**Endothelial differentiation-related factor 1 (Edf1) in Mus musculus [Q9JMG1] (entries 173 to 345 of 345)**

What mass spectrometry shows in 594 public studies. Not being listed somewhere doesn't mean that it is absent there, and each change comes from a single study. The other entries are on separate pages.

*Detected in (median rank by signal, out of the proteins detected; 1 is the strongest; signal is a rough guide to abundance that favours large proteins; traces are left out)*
colon epithelium (Mus musculus with Citrobacter rodentium) [rank 2300 of 6300 (1 study)]
bone marrow-derived dendritic cells [rank 1500 of 2900 (2 studies, 1500 to 1600)]
cecum [rank 1900 of 4200 (1 study)]
heart [rank 1900 of 4200 (25 studies, middle half 1600 to 2300)]
aorta [rank 1900 of 4400 (3 studies, 1900 to 2900)]
brown adipose tissue [rank 2100 of 5300 (6 studies, 1100 to 2700)]
small intestine [rank 2300 of 6000 (2 studies, 1500 to 3000)]
ovary [rank 2400 of 6900 (2 studies, 960 to 3900)]
heart left ventricle [rank 1900 of 4200 (3 studies, 1200 to 2100)]
osteoclasts [rank 1700 of 3400 (1 study)]
ileum [rank 2300 of 6100 (1 study)]
cultured hippocampal neurons [rank 2000 of 4400 (1 study)]
spermatocytes [rank 2500 of 7000 (1 study)]
cortical cultures (Mus musculus with Human alphaherpesvirus 1) [rank 1900 of 4100 (1 study)]
stomach [rank 2700 of 7700 (3 studies, 2200 to 2900)]
oocytes [rank 2100 of 4700 (2 studies, 2000 to 2300)]
bone marrow-derived dendritic cells (Mus musculus with Murine coronavirus) [rank 1600 of 2600 (1 study)]
neural retina [rank 2500 of 6200 (2 studies, 2100 to 2900)]
lung fibroblasts [rank 2600 of 7100 (1 study)]
proximal colon [rank 2400 of 5900 (1 study)]
embryo head [rank 2700 of 7400 (1 study)]
lung tumor-derived cells [rank 1400 of 2000 (1 study)]
colon epithelial cells [rank 2600 of 6800 (3 studies, 860 to 4100)]
gonadal white adipocytes [rank 2800 of 7600 (1 study)]
cerebral cortex [rank 2600 of 6500 (10 studies, middle half 2100 to 2800)]
lung [rank 2400 of 5700 (18 studies, middle half 1900 to 2600)]
blood myeloid cells [rank 2500 of 6000 (1 study)]
left atrium [rank 2400 of 5300 (2 studies, 2300 to 2400)]
Th2 cells [rank 2700 of 7200 (2 studies, 1700 to 3800)]
right atrium [rank 2400 of 5500 (2 studies, 2200 to 2600)]
kidney [rank 2500 of 5900 (17 studies, middle half 2100 to 3000)]
IMG microglial cells [rank 2900 of 7700 (2 studies, 2300 to 3400)]
C2C12 cells [rank 2600 of 6100 (2 studies, 1400 to 3700)]
cardiomyocytes [rank 2500 of 5800 (2 studies, 2200 to 2800)]
calvarial osteoblasts [rank 2300 of 4800 (1 study)]
naive CD4+ T cells [rank 2100 of 3800 (3 studies, 940 to 2300)]
glomerular endothelial cells [rank 2100 of 4000 (1 study)]
preosteoclasts [rank 2500 of 5600 (1 study)]
distal colon [rank 2600 of 6000 (1 study)]
cortical GFP-negative cells [rank 2300 of 4700 (1 study)]
immortalized macrophages [rank 2400 of 4900 (1 study)]
spinal cord [rank 1900 of 3300 (3 studies, 1700 to 2600)]
C2C12 myotubes [rank 2100 of 3800 (3 studies, 460 to 2200)]
activated splenocytes [rank 2400 of 5000 (1 study)]
Y1 cells [rank 2000 of 3400 (1 study)]
Th17 cells [rank 2300 of 4600 (2 studies, 1300 to 3300)]
E0771 cells [rank 2700 of 6000 (1 study)]
colon (Mus musculus with Citrobacter rodentium) [rank 2400 of 4700 (1 study)]
thalamus [rank 3300 of 8800 (1 study)]
hippocampus [rank 2700 of 5800 (17 studies, middle half 2500 to 3400)]
forebrain excitatory neurons [rank 2400 of 4700 (1 study)]
synovial fluid cells [rank 2000 of 3100 (1 study)]
astrocytes [rank 3000 of 6800 (2 studies, 2600 to 3400)]
brain endothelial cells [rank 2400 of 4300 (5 studies, 1000 to 2900)]
paw skin [rank 3000 of 6900 (2 studies, 2300 to 3700)]
brain [rank 2800 of 6000 (26 studies, middle half 2100 to 3100)]
back skin [rank 2200 of 3600 (1 study)]
cortical neurons (Mus musculus with West Nile virus) [rank 2500 of 4800 (1 study)]
fetal liver HSPCs [rank 2200 of 3800 (1 study)]
calvaria [rank 2500 of 4600 (1 study)]
subcutaneous adipose tissue [rank 3000 of 6200 (2 studies, 1400 to 4500)]
mesangial cells [rank 2200 of 3500 (1 study)]
ML-1 cells [rank 3200 of 7000 (1 study)]
3T3-L1 adipocytes [rank 2100 of 3000 (1 study)]
Hoxb8-derived neutrophils [rank 2400 of 3900 (1 study)]
prefrontal cortex [rank 2900 of 5600 (4 studies, 2300 to 3600)]
primary neurons [rank 3700 of 9200 (1 study)]
bone marrow neutrophils [rank 2500 of 4000 (3 studies, 810 to 2600)]
thoracic aorta [rank 3500 of 7900 (1 study)]
late 1-cell embryo [rank 2800 of 5200 (2 studies, 2500 to 3200)]
NCU10K cells [rank 2400 of 3600 (1 study)]
late 2-cell embryo [rank 2900 of 5200 (2 studies, 2400 to 3300)]
hippocampal neurons [rank 3400 of 7300 (2 studies, 2900 to 3900)]
alveolar type 2 cells [rank 2500 of 3700 (1 study)]
forepaw [rank 2400 of 3500 (1 study)]
cortico-hippocampal neurons [rank 2600 of 3800 (1 study)]
corpus callosum [rank 2800 of 4500 (1 study)]
T-cell blasts [rank 2700 of 4100 (1 study)]
activated CD4+ T cells [rank 2900 of 4600 (2 studies, 2600 to 3100)]
striatum [rank 3400 of 6500 (5 studies, 3200 to 3700)]
olfactory bulb [rank 3100 of 5200 (2 studies, 2500 to 3600)]
MII oocytes [rank 3100 of 5200 (2 studies, 2900 to 3300)]
intestinal epithelial cells [rank 3700 of 7300 (1 study)]
MH22a cells [rank 3400 of 6300 (1 study)]
frontal cortex [rank 3200 of 5400 (2 studies, 2800 to 3600)]
pericytes [rank 3200 of 5000 (1 study)]
hypothalamus [rank 3700 of 6600 (2 studies, 3600 to 3800)]
pancreatic islets [rank 4200 of 7200 (4 studies, 2200 to 5800)]
podocytes [rank 5000 of 7400 (1 study)]

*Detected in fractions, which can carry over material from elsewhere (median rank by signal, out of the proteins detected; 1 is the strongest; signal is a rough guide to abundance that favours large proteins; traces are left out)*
embryonic stem cells, acid-extracted histones [rank 200 of 1200 (1 study)]
frontal cortex, synaptosomes [rank 360 of 3000 (1 study)]
bone marrow-derived macrophages, phagosomes [rank 430 of 2100 (1 study)]
liver, nuclear extract [rank 770 of 6500 (1 study)]
MC38 cells, culture medium [rank 400 of 1800 (1 study)]
J774 macrophages, light membranes [rank 560 of 3100 (1 study)]
kidney, nuclear extract [rank 900 of 7200 (1 study)]
blood plasma, extracellular vesicles [rank 440 of 1500 (1 study)]
embryonic stem cells, chromatin [rank 1000 of 7900 (1 study)]
mesothelial cells, cytosol [rank 800 of 4200 (1 study)]
iKras PDAC cells, RNA-bound proteins (OOPS interface) [rank 590 of 2200 (1 study)]
bone marrow, cytoplasm [rank 1100 of 7300 (1 study)]
embryonic stem cells, nucleus [rank 890 of 4200 (3 studies, 780 to 1200)]
heart left ventricle, soluble fraction [rank 1100 of 5500 (1 study)]
cortical cultures, culture medium (Mus musculus with Human alphaherpesvirus 1) [rank 750 of 2600 (1 study)]
stem cells, chromatin [rank 980 of 4300 (1 study)]
pancreatic cancer cells, culture medium [rank 810 of 2800 (1 study)]
embryonic stem cells, cytosol [rank 890 of 3300 (1 study)]
inferior colliculus, synaptosome-enriched P2 fraction [rank 1200 of 4700 (1 study)]
MH-S cells, extracellular vesicles [rank 1200 of 4300 (1 study)]
mesothelial cells, membranes [rank 1600 of 6000 (1 study)]
bone marrow, membranes [rank 1900 of 8500 (1 study)]
lung, nuclear extract [rank 1900 of 7400 (1 study)]

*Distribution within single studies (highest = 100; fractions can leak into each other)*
left ventricle 100, right ventricle 71, left atrium 62, right atrium 49
glomerular endothelial cells 100, mesangial cells 76, podocytes 46
thymus 100, spleen 42
blastocyst 100, morula 85, 8-cell embryo 48, 4-cell embryo 44, down to MII oocytes 30
microglia 100, BV-2 cells 65, cultured microglia 43
liver 100, kidney 61, brain 48
liver 100, skeletal muscle 79, bone marrow 48, spleen 47, down to stomach 18
dorsal root ganglion 100, sciatic nerve 68, paw skin 36, dorsal spinal cord 28
cerebellum 100, olfactory bulb 57, tectum 57, frontal cortex 55, down to septum 44

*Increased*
primary B cells from mouse lymph nodes, activated in culture | LPS + IL-4 stimulation vs naive | 1.6x (n=3)
primary B cells from mouse lymph nodes | activated vs naive | 1.5x (n=3)
brown adipose tissue of mice | 12 weeks high-fat diet vs chow diet, in wild type | 1.7x (n=4)
CD8+ T cells from wild-type mice | CD3/CD28 stimulation for 48 h vs not stimulated, Foxk1 knockout | 1.7x (n=4)
cultured dorsal root ganglion explants of adult wild-type mice | oxaliplatin (50 uM, 48 h) vs vehicle | 1.5x (n=4)
heart tissue of mice | heterozygous Chchd10 mutant knock-in vs wild type | 1.3x (n=4)
immortalized bone-marrow-derived macrophages from mice | Pam3CSK4 priming then transfected Kdo2-lipid A vs untreated | 1.7x (n=3)
intestinal epithelial cells isolated from the colon of mice | wild-type Citrobacter rodentium infection vs uninfected | 1.7x (n=2)
liver of male C57BL/6J mice | cold (5 °C) vs thermoneutral (30 °C), 3 weeks | 1.5x (n=8)
mouse MBEC4 brain microvascular endothelial cells | GCN2iB vs DMSO, in normal arginine medium | 1.6x (n=3)
SILAC heavy-labelled mouse MIN6 insulinoma cells | lean-mouse adipocyte EVs (ultracentrifugation) vs vehicle | 1.6x (n=4)
mouse oocytes and preimplantation embryos | morula vs 8-cell embryo | 1.7x (n=3)
mouse NIH-3T3 fibroblasts | valinomycin vs vehicle | 3.6x (n=3)
mouse NIH/3T3 fibroblasts | cycloheximide vs control | 2.1x (n=4)
in vitro-expanded IL-17-producing γδ T cells from mouse lymph nodes | IL-1β and IL-23 (psoriatic) vs IL-7 alone (homeostatic) | 1.6x (n=12)

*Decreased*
mouse Ba/F3 cells expressing FLT3-ITD with the insertion in the juxtamembrane domain | quizartinib (24 h) vs untreated | 1.9x (n=4)
brain of C57BL/6J mice | 4 weeks vs 1 week of age | 1.6x (n=9)
EpCAM+ colonic epithelial cells sorted from distal colon of C57BL/6 mice | wild-type C. rodentium-attached cells (6 dpi) vs uninfected | 1.5x (n=3)
EpCAM+ colonic epithelial cells sorted from distal colon of C57BL/6 mice | CRM12 C. rodentium-attached cells (6 dpi) vs uninfected | 1.5x (n=3)
EpCAM+ colonic epithelial cells sorted from distal colon of C57BL/6 mice | C. rodentium-attached vs non-attached cells, wild-type infection at 6 dpi | 1.5x (n=3)
cultured mouse cells with wild-type ZNG1 | Beng50 vs untreated, wild-type cells | 2.8x (n=4)
mouse embryonic fibroblasts and early iPSC colonies during reprogramming with Yamanaka factors | CYLD-deficient vs wild-type, day 3 of reprogramming | 1.8x (n=3)
mouse embryonic fibroblasts and early iPSC colonies during reprogramming with Yamanaka factors | CYLD-deficient vs wild-type, day 4 of reprogramming | 2.5x (n=3)
mouse E14Tg2a embryonic stem cells | epiblast-like stem cells (72 h) vs 2iL ground state | 1.5x (n=3)
mouse E14Tg2a embryonic stem cells | CHIR99021 only (PD0325901 withdrawn) for 3 days vs 2iL | 2x (n=3)
neutrophils differentiated from mouse Hoxb8 cells for 4 days vs mouse Hoxb8 cell-derived progenitors, before differentiation | day 4 neutrophils vs day 0 progenitors, control cells | 4x (n=3)
mini-gut organoids grown from mouse Lgr5+ intestinal stem cells in Matrigel | differentiated enterocyte-like state (Wnt inhibition with IWP-2) vs crypt-like state (Wnt stimulation with CHIR99021) | 1.6x (n=3)
mini-gut organoids grown in Matrigel from mouse Lgr5+ intestinal stem cells | differentiated (Wnt inhibition, IWP-2) vs crypt-like (Wnt stimulation, CHIR99021) | 1.6x (n=3)
NIH 3T3 mouse fibroblasts embedded in 3D collagen type I matrices | anoxia vs normoxia, both in stiff collagen matrix | 1.6x (n=3)
pancreas of mice | cerulein-induced acute pancreatitis vs sham | 1.8x (n=6)
primary hepatocytes isolated from liver of adult male C57BL/6NTac mice and 2D-cultured vs liver of adult male C57BL/6NTac mice | 24 h 2D culture of primary hepatocytes vs whole liver | 4x (n=8)
neural retina of mice | AdipoR1 knockout vs wild type | 1.6x (n=6)
small intestinal crypts of young mice | dietary restriction vs ad libitum feeding | 1.6x (n=4)

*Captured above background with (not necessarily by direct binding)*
RNA-bound peptides from brain cells of 12-week-old wild-type and R6/2 Huntington's disease model mice | UV cross-linked vs non-cross-linked, wild type | 4x (n=5)
chromatin immunoprecipitates from formaldehyde-crosslinked lung of C57BL/6N mice | BMAL1 pull-down vs IgG control, ZT7 | 2.2x (n=3)

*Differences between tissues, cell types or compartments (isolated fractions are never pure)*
extracellular vesicles from mouse 4T1 breast cancer cells | MoVes vs large EVs | 5.3x lower (n=3)
Mus musculus | isolated brain endothelial cells vs full brain tissue | 4x higher (n=4)
Mus musculus | cerebellum vs frontal cortex | 1.8x higher (n=8)
Mus musculus | GFP-positive interneurons vs GFP-negative cells, both sham | 2.8x lower (n=6)
Mus musculus | dorsal spinal cord vs dorsal root ganglia | 3.4x lower (n=6)
Mus musculus | kidney vs brain | 1.9x lower (n=2)
Mus musculus nuclear extract | kidney vs liver, ZT7 | 1.7x lower (n=3)
heart tissue of mice | left atrium vs left ventricle | 1.6x lower (n=3)
Mus musculus | Lgr5-high cells vs Lgr5-low cells | 2.1x higher (n=12)
Mus musculus | liver vs brain | 1.4x lower (n=2)
Mus musculus | liver vs brain | 2.1x higher (n=2)
Mus musculus nuclear extract | lung vs liver, ZT7 | 2.9x lower (n=3)
Mus musculus | podocytes vs endothelial cells | 1.7x lower (n=5)
soleus muscle of mice, dissected into parts | tendon vs central muscle | 4.6x lower (n=4)
Mus musculus | thymus vs spleen | 2x higher (n=3)

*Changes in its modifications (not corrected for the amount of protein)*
S53 phosphorylation (Q9JMG1): cultured hippocampal neurons from mouse embryos (DIV21) | high KCl (56 mM, 5 min) vs low KCl (5.6 mM, 5 min) | 2.1x higher (n=4)
S53 phosphorylation (Q9JMG1): hippocampus of adult male C57BL/6N mice | pilocarpine-induced status epilepticus vs mock treatment, both 4 h after, diazepam given to both | 1.6x lower (n=4)